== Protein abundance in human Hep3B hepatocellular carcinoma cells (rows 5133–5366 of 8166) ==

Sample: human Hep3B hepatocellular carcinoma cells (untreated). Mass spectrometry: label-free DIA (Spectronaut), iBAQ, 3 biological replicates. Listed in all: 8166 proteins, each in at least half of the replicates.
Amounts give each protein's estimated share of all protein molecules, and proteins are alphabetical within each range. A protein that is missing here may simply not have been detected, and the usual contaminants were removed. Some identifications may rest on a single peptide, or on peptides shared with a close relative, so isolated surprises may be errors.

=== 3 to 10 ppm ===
Mitochondrial potassium channel ATP-binding subunit (ABCB8)
ATP-binding cassette sub-family D member 1 (ABCD1)
Protein Abitram (ABITRAM)
Actin-related protein 8 (ACTR8)
Adhesion G protein-coupled receptor L2 (ADGRL2)
AF4/FMR2 family member 4 (AFF4)
Alanine--glyoxylate aminotransferase (AGXT)
A-kinase anchor protein 10, mitochondrial (AKAP10)
A-kinase anchor protein 12 (AKAP12)
A-kinase anchor protein 9 (AKAP9)
RAC-alpha serine/threonine-protein kinase (AKT1)
Retinaldehyde dehydrogenase 3 (ALDH1A3)
AP-3 complex subunit mu-2 (AP3M2)
Arginase-1 (ARG1)
Rho GTPase-activating protein 29 (ARHGAP29)
Rho GTPase-activating protein 8 (ARHGAP8)
Rho guanine nucleotide exchange factor 35 (ARHGEF35)
AT-rich interactive domain-containing protein 1B (ARID1B)
ARL14 effector protein (ARL14EP)
Arf-GAP with SH3 domain, ANK repeat and PH domain-containing protein 1 (ASAP1)
V-type proton ATPase 116 kDa subunit a 2 (ATP6V0A2)
ATR-interacting protein (ATRIP)
Beta-1,4-galactosyltransferase 7 (B4GALT7)
RecQ-like DNA helicase BLM (BLM)
BTB/POZ domain-containing protein 2 (BTBD2)
Mitotic checkpoint serine/threonine-protein kinase BUB1 (BUB1)
Protein C19orf12 (C19orf12)
Uncharacterized protein C19orf47 (C19orf47)
Complement C1q tumor necrosis factor-related protein 3 (C1QTNF3)
Calcium/calmodulin-dependent protein kinase type 1 (CAMK1)
Caspase-10 (CASP10)
Caspase-9 (CASP9)
Chromobox protein homolog 2 (CBX2)
HLA class II histocompatibility antigen gamma chain (CD74)
Cell division cycle-associated 7-like protein (CDCA7L)
Cyclin-dependent kinase 13 (CDK13)
Cyclin-dependent kinase 16 (CDK16)
CCAAT/enhancer-binding protein epsilon (CEBPE)
Major centromere autoantigen B (CENPB)
Centrosomal protein of 44 kDa (CEP44)
Coiled-coil-helix-coiled-coil-helix domain-containing protein 5 (CHCHD5)
Cholinephosphotransferase 1 (CHPT1)
Calmin (CLMN)
Conserved oligomeric Golgi complex subunit 6 (COG6)
COMM domain-containing protein 1 (COMMD1)
Cytochrome c oxidase assembly protein COX16 homolog, mitochondrial (COX16)
Carboxypeptidase Q (CPQ)
DNA-directed RNA polymerase III subunit RPC9 (CRCP)
Casein kinase I isoform gamma-3 (CSNK1G3)
D-2-hydroxyglutarate dehydrogenase, mitochondrial (D2HGDH)
DET1- and DDB1-associated protein 1 (DDA1)
Probable ATP-dependent RNA helicase DDX43 (DDX43)
2-(3-amino-3-carboxypropyl)histidine synthase subunit 2 (DPH2)
Desmocollin-2 (DSC2)
tRNA-dihydrouridine(20) synthase [NAD(P)+]-like (DUS2)
Cilium assembly protein DZIP1 (DZIP1)
Receptor-binding cancer antigen expressed on SiSo cells (EBAG9)
Histone-lysine N-methyltransferase EHMT1 (EHMT1)
ELAV-like protein 2 (ELAVL2)
Elongin-A (ELOA)
Band 4.1-like protein 5 (EPB41L5)
DNA excision repair protein ERCC-5 (ERCC5)
Glutamate-rich protein 5 (ERICH5)
Exostosin-1 (EXT1)
Coagulation factor VII (F7)
Fas apoptotic inhibitory molecule 1 (FAIM)
Uncharacterized protein FAM241A (FAM241A)
Protein FAM241B (FAM241B)
Fructose-1,6-bisphosphatase 1 (FBP1)
Ferrochelatase, mitochondrial (FECH)
Fermitin family homolog 1 (FERMT1)
FLYWCH family member 2 (FLYWCH2)
Fibronectin type-III domain-containing protein 3A (FNDC3A)
Hepatocyte nuclear factor 3-alpha (FOXA1)
Forkhead box protein K2 (FOXK2)
Forkhead box protein P1 (FOXP1)
Extracellular matrix organizing protein FRAS1 (FRAS1)
Polypeptide N-acetylgalactosaminyltransferase 3 (GALNT3)
Transcription factor GATA-6 (GATA6)
Ganglioside-induced differentiation-associated protein 1 (GDAP1)
Alpha-galactosidase A (GLA)
Glomulin (GLMN)
Guanine nucleotide-binding protein subunit beta-like protein 1 (GNB1L)
Golgin subfamily A member 1 (GOLGA1)
Golgin subfamily A member 4 (GOLGA4)
GPALPP motifs-containing protein 1 (GPALPP1)
G patch domain-containing protein 1 (GPATCH1)
G patch domain-containing protein 8 (GPATCH8)
G2 and S phase-expressed protein 1 (GTSE1)
Glucoside xylosyltransferase 1 (GXYLT1)
Protein deacetylase HDAC6 (HDAC6)
Helicase-like transcription factor (HLTF)
3-hydroxy-3-methylglutaryl-coenzyme A reductase (HMGCR)
Heterogeneous nuclear ribonucleoprotein C-like 1 (HNRNPCL1)
Integrator complex subunit 6 (INTS6)
Integrator complex subunit 8 (INTS8)
Interleukin-1 receptor-associated kinase 4 (IRAK4)
Interferon-stimulated gene 20 kDa protein (ISG20)
T-cell immunomodulatory protein (ITFG1)
Integral membrane protein 2C (ITM2C)
Intersectin-2 (ITSN2)
Protein JTB (JTB)
Transcription factor JunD (JUND)
Katanin p80 WD40 repeat-containing subunit B1 (KATNB1)
Keratinocyte-associated transmembrane protein 2 (KCT2)
ER lumen protein-retaining receptor 3 (KDELR3)
Kinesin light chain 3 (KLC3)
Kinetochore-associated protein 1 (KNTC1)
LINE-1 retrotransposable element ORF1 protein (L1RE1)
Lysocardiolipin acyltransferase 1 (LCLAT1)
LIM domain-containing protein 1 (LIMD1)
Lon protease homolog 2, peroxisomal (LONP2)
DISP complex protein LRCH3 (LRCH3)
Leucine-rich repeat-containing protein 42 (LRRC42)
Mitogen-activated protein kinase kinase kinase 20 (MAP3K20)
Mediator of RNA polymerase II transcription subunit 8 (MED8)
Myocyte-specific enhancer factor 2B (MEF2B)
Methyltransferase-like 26 (METTL26)
Mid1-interacting protein 1 (MID1IP1)
Mitotic interactor and substrate of PLK1 (MISP)
MORC family CW-type zinc finger protein 3 (MORC3)
Large ribosomal subunit protein bL32m (MRPL32)
Small ribosomal subunit protein bS18m (MRPS18C)
Microtubule cross-linking factor 1 (MTCL1)
Myosin-11 (MYH11)
Unconventional myosin-Vc (MYO5C)
Unconventional myosin-IXb (MYO9B)
N-acylneuraminate-9-phosphatase (NANP)
NADPH-dependent diflavin oxidoreductase 1 (NDOR1)
Arginine-hydroxylase NDUFAF5, mitochondrial (NDUFAF5)
Nuclear envelope integral membrane protein 1 (NEMP1)
Glucocorticoid receptor (NR3C1)
Histone-lysine N-methyltransferase NSD2 (NSD2)
Non-structural maintenance of chromosomes element 1 homolog (NSMCE1)
Non-structural maintenance of chromosomes element 3 homolog (NSMCE3)
Non-structural maintenance of chromosomes element 4 homolog A (NSMCE4A)
NAD-capped RNA hydrolase NUDT12 (NUDT12)
Origin recognition complex subunit 3 (ORC3)
Oxysterol-binding protein-related protein 10 (OSBPL10)
Protein OSCP1 (OSCP1)
Endoplasmic reticulum protein SC65 (P3H4)
Peroxisomal membrane protein PEX16 (PEX16)
PH-interacting protein (PHIP)
Phosphorylase b kinase regulatory subunit beta (PHKB)
Phosphatidylinositol 4-kinase alpha (PI4KA)
GPI ethanolamine phosphate transferase 2, catalytic subunit (PIGG)
Phosphoinositide 3-kinase adapter protein 1 (PIK3AP1)
Mismatch repair endonuclease PMS2 (PMS2)
Probable thioesterase PNKD (PNKD)
Pogo transposable element with KRAB domain (POGK)
DNA polymerase subunit gamma-1 (POLG)
POU domain, class 6, transcription factor 1 (POU6F1)
Protein kinase C zeta type (PRKCZ)
Pre-mRNA-splicing factor 18 (PRPF18)
Protein PRRC2B (PRRC2B)
Prostamide/prostaglandin F synthase (PRXL2B)
Presenilin-1 (PSEN1)
Receptor-type tyrosine-protein phosphatase kappa (PTPRK)
Ras-related protein Rab-24 (RAB24)
Ras-related protein Rab-2B (RAB2B)
RalA-binding protein 1 (RALBP1)
Ral GTPase-activating protein subunit beta (RALGAPB)
Ras-specific guanine nucleotide-releasing factor RalGPS2 (RALGPS2)
Retinol-binding protein 5 (RBP5)
Receptor expression-enhancing protein 3 (REEP3)
Ribosomal oxygenase 1 (RIOX1)
Ribonuclease H2 subunit B (RNASEH2B)
Rho-related GTP-binding protein RhoE (RND3)
Lysine-specific demethylase RSBN1L (RSBN1L)
RWD domain-containing protein 1 (RWDD1)
Sex comb on midleg-like protein 2 (SCML2)
Protein-associating with the carboxyl-terminal domain of ezrin (SCYL3)
Protein transport protein Sec16B (SEC16B)
Protein sel-1 homolog 3 (SEL1L3)
O-phosphoseryl-tRNA(Sec) selenium transferase (SEPSECS)
Histone-lysine N-methyltransferase SETD1A (SETD1A)
Histone-lysine N-methyltransferase SETMAR (SETMAR)
Sideroflexin-2 (SFXN2)
N-sulphoglucosamine sulphohydrolase (SGSH)
SH3 domain-containing protein 19 (SH3D19)
NAD-dependent protein deacetylase sirtuin-3, mitochondrial (SIRT3)
Spindle and kinetochore-associated protein 3 (SKA3)
Sodium-coupled neutral amino acid symporter 1 (SLC38A1)
Sodium-coupled neutral amino acid transporter 3 (SLC38A3)
Sarcolemmal membrane-associated protein (SLMAP)
SWI/SNF-related matrix-associated actin-dependent regulator of chromatin subfamily A-like protein 1 (SMARCAL1)
Nonsense-mediated mRNA decay factor SMG5 (SMG5)
Nonsense-mediated mRNA decay factor SMG7 (SMG7)
Protein SPT2 homolog (SPTY2D1)
Serine/arginine-rich splicing factor 12 (SRSF12)
Serine/threonine-protein kinase 3 (STK3)
Transcriptional adapter 1 (TADA1)
Transcriptional adapter 2-beta (TADA2B)
Transcription initiation factor TFIID subunit 10 (TAF10)
Transcription initiation factor TFIID subunit 5 (TAF5)
TAF6-like RNA polymerase II p300/CBP-associated factor-associated factor 65 kDa subunit 6L (TAF6L)
Transcription initiation factor TFIID subunit 8 (TAF8)
Transmembrane anterior posterior transformation protein 1 homolog (TAPT1)
Tax1-binding protein 1 (TAX1BP1)
TBC1 domain family member 10A (TBC1D10A)
Tubulin-specific chaperone D (TBCD)
G/T mismatch-specific thymine DNA glycosylase (TDG)
Probable tRNA(His) guanylyltransferase (THG1L)
Threonine synthase-like 1 (THNSL1)
Serine/threonine-protein kinase tousled-like 1 (TLK1)
Transmembrane protein 201 (TMEM201)
TATA element modulatory factor (TMF1)
Trimethyllysine dioxygenase, mitochondrial (TMLHE)
DNA topoisomerase 3-alpha (TOP3A)
Tubulin polyglutamylase complex subunit 1 (TPGS1)
TRAF-type zinc finger domain-containing protein 1 (TRAFD1)
E3 ubiquitin-protein ligase TRIM21 (TRIM21)
Mitochondrial tRNA-specific 2-thiouridylase 1 (TRMU)
Tetraspanin-6 (TSPAN6)
Tetratricopeptide repeat protein 13 (TTC13)
Tuftelin (TUFT1)
Ubiquitin-conjugating enzyme E2 J1 (UBE2J1)
UDP-glucose:glycoprotein glucosyltransferase 2 (UGGT2)
Ubiquitin carboxyl-terminal hydrolase 4 (USP4)
UV radiation resistance-associated gene protein (UVRAG)
Valine--tRNA ligase, mitochondrial (VARS2)
Spermatogenesis-defective protein 39 homolog (VIPAS39)
Vam6/Vps39-like protein (VPS39)
WASH complex subunit 4 (WASHC4)
WW domain-binding protein 4 (WBP4)
WD repeat-containing protein 81 (WDR81)
Palmitoyltransferase ZDHHC13 (ZDHHC13)
E3 ubiquitin-protein ligase ZFP91 (ZFP91)
Zinc finger TRAF-type-containing protein 1 (ZFTRAF1)
Zinc finger protein 439 (ZNF439)
Zinc finger protein 512B (ZNF512B)
Zinc finger protein 732 (ZNF732)
Zinc finger protein 740 (ZNF740)
Zinc finger protein 768 (ZNF768)